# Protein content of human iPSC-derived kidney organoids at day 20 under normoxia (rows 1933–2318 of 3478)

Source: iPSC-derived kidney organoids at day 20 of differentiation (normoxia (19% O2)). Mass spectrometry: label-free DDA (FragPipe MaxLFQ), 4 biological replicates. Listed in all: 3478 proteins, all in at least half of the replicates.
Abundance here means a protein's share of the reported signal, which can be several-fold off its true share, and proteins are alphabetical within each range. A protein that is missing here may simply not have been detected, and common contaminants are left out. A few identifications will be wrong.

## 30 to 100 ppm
gene_name	description
AASDHPPT	L-aminoadipate-semialdehyde dehydrogenase-phosphopantetheinyl transferase
ABHD10	Palmitoyl-protein thioesterase ABHD10, mitochondrial
ABI2	Abl interactor 2
ACADS	Short-chain specific acyl-CoA dehydrogenase, mitochondrial
ACADVL	Very long-chain specific acyl-CoA dehydrogenase, mitochondrial
ACP2	Lysosomal acid phosphatase
ACSF2	Medium-chain acyl-CoA ligase ACSF2, mitochondrial
ACSL3	Fatty acid CoA ligase Acsl3
ACSS2	Acetyl-coenzyme A synthetase, cytoplasmic
ADI1	Acireductone dioxygenase
ADSL	Adenylosuccinate lyase
AGFG1	Arf-GAP domain and FG repeat-containing protein 1
AHDC1	Transcription factor Gibbin
AIFM1	Apoptosis-inducing factor 1, mitochondrial
AKAP17A	A-kinase anchor protein 17A
ALDH3A2	Aldehyde dehydrogenase family 3 member A2
ALDH5A1	Succinate-semialdehyde dehydrogenase, mitochondrial
ALKBH5	RNA demethylase ALKBH5
AP1B1	AP-1 complex subunit beta-1
AP2A1	AP-2 complex subunit alpha-1
AP2A2	AP-2 complex subunit alpha-2
AP2S1	AP-2 complex subunit sigma
AP3S1	AP-3 complex subunit sigma-1
APPL1	DCC-interacting protein 13-alpha
ARF6	ADP-ribosylation factor 6
ARFGAP2	ADP-ribosylation factor GTPase-activating protein 2
ARFIP1	Arfaptin-1
ARGLU1	Arginine and glutamate-rich protein 1
ARHGAP42	Rho GTPase-activating protein 42
ARL6IP4	ADP-ribosylation factor-like protein 6-interacting protein 4
ARPC1B	Actin-related protein 2/3 complex subunit 1B
ARSB	Arylsulfatase B
ATF7IP	Activating transcription factor 7-interacting protein 1
ATP2B1	Plasma membrane calcium-transporting ATPase 1
ATP5F1C	ATP synthase F(1) complex subunit gamma, mitochondrial
ATP5F1E	ATP synthase F(1) complex subunit epsilon, mitochondrial
ATP6V0D1	V-type proton ATPase subunit d 1
ATP6V1H	V-type proton ATPase subunit H
ATXN7L3B	Ataxin-7-like protein 3B
BAZ1B	Tyrosine-protein kinase BAZ1B
BCAT2	Branched-chain-amino-acid aminotransferase, mitochondrial
BET1	BET1 homolog
BOD1L1	Biorientation of chromosomes in cell division protein 1-like 1
BUD31	Protein BUD31 homolog
C11orf68	UPF0696 protein C11orf68
C8orf82	UPF0598 protein C8orf82
CADM4	Cell adhesion molecule 4
CCDC12	Coiled-coil domain-containing protein 12
CCDC47	PAT complex subunit CCDC47
CD2BP2	CD2 antigen cytoplasmic tail-binding protein 2
CDC42EP1	Cdc42 effector protein 1
CDK5RAP3	CDK5 regulatory subunit-associated protein 3
CFAP20	Cilia- and flagella-associated protein 20
CHCHD4	Mitochondrial intermembrane space import and assembly protein 40
CHMP1B	Charged multivesicular body protein 1b
CHMP4A	Charged multivesicular body protein 4a
CHMP6	Charged multivesicular body protein 6
CHORDC1	Cysteine and histidine-rich domain-containing protein 1
CIAO1	Probable cytosolic iron-sulfur protein assembly protein CIAO1
CIAO2B	Cytosolic iron-sulfur assembly component 2B
CLINT1	Clathrin interactor 1
CLIP2	CAP-Gly domain-containing linker protein 2
CMBL	Carboxymethylenebutenolidase homolog
CNOT2	CCR4-NOT transcription complex subunit 2
CNOT3	CCR4-NOT transcription complex subunit 3
COASY	Bifunctional coenzyme A synthase
COL26A1	Collagen alpha-1(XXVI) chain
COLGALT1	Procollagen galactosyltransferase 1
COMMD3	COMM domain-containing protein 3
CPD	Carboxypeptidase D
CPSF2	Cleavage and polyadenylation specificity factor subunit 2
CSNK2A2	Casein kinase II subunit alpha'
CSTF1	Cleavage stimulation factor subunit 1
CSTF3	Cleavage stimulation factor subunit 3
CWC27	Spliceosome-associated protein CWC27 homolog
CYB5R2	NADH-cytochrome b5 reductase 2
DCP1A	mRNA-decapping enzyme 1A
DCPS	m7GpppX diphosphatase
DCTN6	Dynactin subunit 6
DCUN1D1	DCN1-like protein 1
DERA	Deoxyribose-phosphate aldolase
DES	Desmin
DHX30	ATP-dependent RNA helicase DHX30
DHX38	Pre-mRNA-splicing factor ATP-dependent RNA helicase PRP16
DIABLO	Diablo IAP-binding mitochondrial protein
DIAPH1	Protein diaphanous homolog 1
DKC1	H/ACA ribonucleoprotein complex subunit DKC1
DLAT	Dihydrolipoyllysine-residue acetyltransferase component of pyruvate dehydrogenase complex, mitochondrial
DNAJC7	DnaJ homolog subfamily C member 7
DPYSL4	Dihydropyrimidinase-related protein 4
DPYSL5	Dihydropyrimidinase-related protein 5
DRG2	Developmentally-regulated GTP-binding protein 2
DSG2	Desmoglein-2
EEA1	Early endosome antigen 1
EHD1	EH domain-containing protein 1
EIF2B2	Translation initiation factor eIF2B subunit beta
EPM2AIP1	EPM2A-interacting protein 1
EPS15L1	Epidermal growth factor receptor substrate 15-like 1
ERAP1	Endoplasmic reticulum aminopeptidase 1
ERBIN	Erbin
ERC1	ELKS/Rab6-interacting/CAST family member 1
ERI3	ERI1 exoribonuclease 3
ESYT1	Extended synaptotagmin-1
EXOSC3	Exosome complex component RRP40
EXOSC9	Exosome complex component RRP45
FABP3	Fatty acid-binding protein, heart
FAH	Fumarylacetoacetase
FAM107B	Protein FAM107B
FAM114A1	Protein NOXP20
FDFT1	Squalene synthase
FLII	Protein flightless-1 homolog
FLYWCH2	FLYWCH family member 2
FMR1	Fragile X messenger ribonucleoprotein 1
FOXK1	Forkhead box protein K1
FREM1	FRAS1-related extracellular matrix protein 1
FSTL1	Follistatin-related protein 1
FTSJ3	pre-rRNA 2'-O-ribose RNA methyltransferase FTSJ3
FXR2	RNA-binding protein FXR2
GABPA	GA-binding protein alpha chain
GATD1	Glutamine amidotransferase-like class 1 domain-containing protein 1
GBA1	Lysosomal acid glucosylceramidase
GFUS	GDP-L-fucose synthase
GIGYF2	GRB10-interacting GYF protein 2
GLA	Alpha-galactosidase A
GLG1	Golgi apparatus protein 1
GMPPB	Mannose-1-phosphate guanylyltransferase catalytic subunit beta
GNAI1	Guanine nucleotide-binding protein G(i) subunit alpha-1
GNAQ	Guanine nucleotide-binding protein G(q) subunit alpha
GPC4	Glypican-4
GPHN	Gephyrin
GPKOW	G-patch domain and KOW motifs-containing protein
GPS1	COP9 signalosome complex subunit 1
GRPEL1	GrpE protein homolog 1, mitochondrial
GSDME	Gasdermin-E
GSK3A	Glycogen synthase kinase-3 alpha
GTF3C2	General transcription factor 3C polypeptide 2
GTF3C4	General transcription factor 3C polypeptide 4
GTF3C5	General transcription factor 3C polypeptide 5
GYG1	Glycogenin-1
GYS1	Glycogen [starch] synthase, muscle
HAT1	Histone acetyltransferase type B catalytic subunit
HDDC2	5'-deoxynucleotidase HDDC2
HEXA	Beta-hexosaminidase subunit alpha
HIBCH	3-hydroxyisobutyryl-CoA hydrolase, mitochondrial
HK1	Hexokinase-1
HLA-A	HLA class I histocompatibility antigen, A alpha chain
HMG20A	High mobility group protein 20A
HNF1B	Hepatocyte nuclear factor 1-beta
HOOK3	Protein Hook homolog 3
HOXA10	Homeobox protein Hox-A10
HYPK	Huntingtin-interacting protein K
IARS2	Isoleucine--tRNA ligase, mitochondrial
IFIT5	Interferon-induced protein with tetratricopeptide repeats 5
IGF2R	Cation-independent mannose-6-phosphate receptor
ILKAP	Integrin-linked kinase-associated serine/threonine phosphatase 2C
IQGAP2	Ras GTPase-activating-like protein IQGAP2
IST1	IST1 homolog
KBTBD11	Kelch repeat and BTB domain-containing protein 11
KGD4	Alpha-ketoglutarate dehydrogenase component 4
KIRREL1	Kin of IRRE-like protein 1
KPNA6	Importin subunit alpha-7
KYAT3	Kynurenine--oxoglutarate transaminase 3
LAMTOR2	Ragulator complex protein LAMTOR2
LEMD2	LEM domain-containing protein 2
LEO1	RNA polymerase-associated protein LEO1
LGALS3BP	Galectin-3-binding protein
LIN28B	Protein lin-28 homolog B
LLGL1	Lethal(2) giant larvae protein homolog 1
LRATD2	Protein LRATD2
LRP2	Low-density lipoprotein receptor-related protein 2
LRRC40	Leucine-rich repeat-containing protein 40
LSM14B	Protein LSM14 homolog B
MAB21L2	Protein mab-21-like 2
MACF1	Microtubule-actin cross-linking factor 1, isoforms 1/2/3/4/5
MAVS	Mitochondrial antiviral-signaling protein
MECOM	Histone-lysine N-methyltransferase MECOM
MEST	Mesoderm-specific transcript homolog protein
METTL16	RNA N(6)-adenosine-methyltransferase METTL16
MGST3	Glutathione S-transferase 3, mitochondrial
MOV10	Helicase MOV-10
MRPL43	Large ribosomal subunit protein mL43
MRPS16	Small ribosomal subunit protein bS16m
MRPS23	Small ribosomal subunit protein mS23
MRPS25	Small ribosomal subunit protein mS25
MTFR1L	Mitochondrial fission regulator 1-like
NAA15	N-alpha-acetyltransferase 15, NatA auxiliary subunit
NCAPG	Condensin complex subunit 3
NCOA5	Nuclear receptor coactivator 5
NDUFAF2	NADH dehydrogenase [ubiquinone] 1 alpha subcomplex assembly factor 2
NDUFAF3	NADH dehydrogenase [ubiquinone] 1 alpha subcomplex assembly factor 3
NDUFB7	NADH dehydrogenase [ubiquinone] 1 beta subcomplex subunit 7
NDUFB8	NADH dehydrogenase [ubiquinone] 1 beta subcomplex subunit 8, mitochondrial
NECTIN2	Nectin-2
NELFB	Negative elongation factor B
NELFCD	Negative elongation factor C/D
NELFE	Negative elongation factor E
NPHS2	Podocin
NQO2	Ribosyldihydronicotinamide dehydrogenase [quinone]
NSF	Vesicle-fusing ATPase
NT5C	5'(3')-deoxyribonucleotidase, cytosolic type
NTMT1	N-terminal Xaa-Pro-Lys N-methyltransferase 1
NUDCD1	NudC domain-containing protein 1
NUDT1	Oxidized purine nucleoside triphosphate hydrolase
NUDT16L1	Tudor-interacting repair regulator protein
NUDT3	Diphosphoinositol polyphosphate phosphohydrolase 1
NUP58	Nucleoporin p58/p45
NXN	Nucleoredoxin
OGA	Protein O-GlcNAcase
OGN	Mimecan
P3H1	Prolyl 3-hydroxylase 1
PAF1	RNA polymerase II-associated factor 1 homolog
PANK4	4'-phosphopantetheine phosphatase
PAX2	Paired box protein Pax-2
PDCD10	Programmed cell death protein 10
PDE6D	Retinal rod rhodopsin-sensitive cGMP 3',5'-cyclic phosphodiesterase subunit delta
PDLIM4	PDZ and LIM domain protein 4
PDS5A	Sister chromatid cohesion protein PDS5 homolog A
PEG10	Retrotransposon-derived protein PEG10
PEX14	Peroxisomal membrane protein PEX14
PGM3	Phosphoacetylglucosamine mutase
PIH1D1	PIH1 domain-containing protein 1
PITHD1	PITH domain-containing protein 1
PLBD2	Putative phospholipase B-like 2
PLCG1	1-phosphatidylinositol 4,5-bisphosphate phosphodiesterase gamma-1
PLRG1	Pleiotropic regulator 1
PLXNB2	Plexin-B2
PML	Protein PML
PMPCA	Mitochondrial-processing peptidase subunit alpha
PMVK	Phosphomevalonate kinase
PNKP	Bifunctional polynucleotide phosphatase/kinase
PNPO	Pyridoxine-5'-phosphate oxidase
POFUT1	GDP-fucose protein O-fucosyltransferase 1
POLD2	DNA polymerase delta subunit 2
POLE3	DNA polymerase epsilon subunit 3
POLR1C	DNA-directed RNA polymerases I and III subunit RPAC1
POLR2D	DNA-directed RNA polymerase II subunit RPB4
POLR2G	DNA-directed RNA polymerase II subunit RPB7
POLR2I	DNA-directed RNA polymerase II subunit RPB9
POLR2J	DNA-directed RNA polymerase II subunit RPB11-a
POU2F1	POU domain, class 2, transcription factor 1
POU3F3	POU domain, class 3, transcription factor 3
PPM1B	Protein phosphatase 1B
PPM1F	Protein phosphatase 1F
PPP1R1A	Protein phosphatase 1 regulatory subunit 1A
PPP1R9B	Neurabin-2
PPP4R2	Serine/threonine-protein phosphatase 4 regulatory subunit 2
PPWD1	Peptidylprolyl isomerase domain and WD repeat-containing protein 1
PRKAA1	5'-AMP-activated protein kinase catalytic subunit alpha-1
PRKCI	Protein kinase C iota type
PRKG1	cGMP-dependent protein kinase 1
PRP4K	Serine/threonine-protein kinase PRP4 homolog
PRPF38A	Pre-mRNA-splicing factor 38A
PRPSAP1	Phosphoribosyl pyrophosphate synthase-associated protein 1
PRRC1	Protein PRRC1
PRRC2C	Protein PRRC2C
PSMF1	Proteasome inhibitor PI31 subunit
PSPH	Phosphoserine phosphatase
PTBP2	Polypyrimidine tract-binding protein 2
PTK2	Focal adhesion kinase 1
RAB13	Ras-related protein Rab-13
RAB21	Ras-related protein Rab-21
RAB5A	Ras-related protein Rab-5A
RAB6D	Ras-related protein Rab-6D
RAI14	Ankycorbin
RALB	Ras-related protein Ral-B
RBBP5	Retinoblastoma-binding protein 5
RBBP9	Serine hydrolase RBBP9
RBM17	Splicing factor 45
RBM22	Pre-mRNA-splicing factor RBM22
RDH11	Retinol dehydrogenase 11
REEP5	Receptor expression-enhancing protein 5
RELA	Transcription factor p65
RFC4	Replication factor C subunit 4
RHEB	GTP-binding protein Rheb
RHOG	Rho-related GTP-binding protein RhoG
RIC8A	Chaperone Ric-8A
RING1	E3 ubiquitin-protein ligase RING1
RNF114	E3 ubiquitin-protein ligase RNF114
RNF214	RING finger protein 214
RNMT	mRNA cap guanine-N(7) methyltransferase
RPS6KA3	Ribosomal protein S6 kinase alpha-3
RRP15	RRP15-like protein
RTN3	Reticulon-3
RYBP	RING1 and YY1-binding protein
SAFB2	Scaffold attachment factor B2
SARS2	Serine--tRNA ligase, mitochondrial
SBDS	Ribosome maturation protein SBDS
SCAMP3	Secretory carrier-associated membrane protein 3
SCOC	Short coiled-coil protein
SCRIB	Protein scribble homolog
SDC4	Syndecan-4
SDCBP	Syntenin-1
SDF2	Stromal cell-derived factor 2
SDF4	45 kDa calcium-binding protein
SEC23IP	SEC23-interacting protein
SEPTIN8	Septin-8
SERPINB9	Serpin B9
SGPL1	Sphingosine-1-phosphate lyase 1
SH3BGRL2	SH3 domain-binding glutamic acid-rich-like protein 2
SH3BP1	SH3 domain-binding protein 1
SH3GLB2	Endophilin-B2
SHMT1	Serine hydroxymethyltransferase, cytosolic
SIN3A	Paired amphipathic helix protein Sin3a
SIRT5	NAD-dependent protein deacylase sirtuin-5, mitochondrial
SLC25A24	Mitochondrial adenyl nucleotide antiporter SLC25A24
SLC3A2	Amino acid transporter heavy chain SLC3A2
SLC44A2	Choline transporter-like protein 2
SLIT2	Slit homolog 2 protein
SMC4	Structural maintenance of chromosomes protein 4
SNX12	Sorting nexin-12
SPAG9	C-Jun-amino-terminal kinase-interacting protein 4
SPTLC1	Serine palmitoyltransferase 1
SRC	Proto-oncogene tyrosine-protein kinase Src
SRM	Spermidine synthase
SRPRB	Signal recognition particle receptor subunit beta
STAG2	Cohesin subunit SA-2
STOML2	Stomatin-like protein 2, mitochondrial
STRN3	Striatin-3
STRN4	Striatin-4
SUMF2	Inactive C-alpha-formylglycine-generating enzyme 2
SUN2	SUN domain-containing protein 2
SUPT4H1	Transcription elongation factor SPT4
SURF4	Surfeit locus protein 4
SYMPK	Symplekin
SYNE2	Nesprin-2
SYNJ2BP	Synaptojanin-2-binding protein
TBCD	Tubulin-specific chaperone D
TBL2	Transducin beta-like protein 2
TCEAL4	Transcription elongation factor A protein-like 4
TEX10	Testis-expressed protein 10
TGFBI	Transforming growth factor-beta-induced protein ig-h3
THOC1	THO complex subunit 1
THYN1	Thymocyte nuclear protein 1
TIPRL	TIP41-like protein
TJP2	Tight junction protein 2
TMED2	Transmembrane emp24 domain-containing protein 2
TMED5	Transmembrane emp24 domain-containing protein 5
TMEM263	Transmembrane protein 263
TMX1	Thioredoxin-related transmembrane protein 1
TOMM6	Mitochondrial import receptor subunit TOM6 homolog
TOX4	TOX high mobility group box family member 4
TRAP1	Heat shock protein 75 kDa, mitochondrial
TRAPPC3	Trafficking protein particle complex subunit 3
TRIP6	Thyroid receptor-interacting protein 6
TRNT1	CCA tRNA nucleotidyltransferase 1, mitochondrial
TSNAX	Translin-associated protein X
TTC1	Tetratricopeptide repeat protein 1
TUBG1	Tubulin gamma-1 chain
TWF1	Twinfilin-1
UACA	Uveal autoantigen with coiled-coil domains and ankyrin repeats
UBAP2	Ubiquitin-associated protein 2
UBE2A	Ubiquitin-conjugating enzyme E2 A
UBE2G1	Ubiquitin-conjugating enzyme E2 G1
UBE2H	Ubiquitin-conjugating enzyme E2 H
UBE2O	(E3-independent) E2 ubiquitin-conjugating enzyme
UBE2R2	Ubiquitin-conjugating enzyme E2 R2
UBLCP1	Ubiquitin-like domain-containing CTD phosphatase 1
UBR7	Putative E3 ubiquitin-protein ligase UBR7
UFC1	Ubiquitin-fold modifier-conjugating enzyme 1
UFD1	Ubiquitin recognition factor in ER-associated degradation protein 1
UFL1	E3 UFM1-protein ligase 1
UMPS	Uridine 5'-monophosphate synthase
UNC119B	Protein unc-119 homolog B
UNC45A	Protein unc-45 homolog A
UNK	RING finger protein unkempt homolog
USO1	General vesicular transport factor p115
USP10	Ubiquitin carboxyl-terminal hydrolase 10
USP34	Ubiquitin carboxyl-terminal hydrolase 34
VAC14	Protein VAC14 homolog
VASP	Vasodilator-stimulated phosphoprotein
VPS25	Vacuolar protein-sorting-associated protein 25
WDR18	WD repeat-containing protein 18
WDR77	Methylosome protein WDR77
WIZ	Protein Wiz
WTAP	Pre-mRNA-splicing regulator WTAP
XPOT	Exportin-T
YTHDC1	YTH domain-containing protein 1
YTHDF3	YTH domain-containing family protein 3
ZC3H11A	Zinc finger CCCH domain-containing protein 11A
ZC3H14	Zinc finger CCCH domain-containing protein 14
ZC3H18	Zinc finger CCCH domain-containing protein 18
ZC3H4	Zinc finger CCCH domain-containing protein 4
ZC3HAV1L	Zinc finger CCCH-type antiviral protein 1-like
ZCCHC3	Zinc finger CCHC domain-containing protein 3
ZMYM2	Zinc finger MYM-type protein 2
ZMYM3	Zinc finger MYM-type protein 3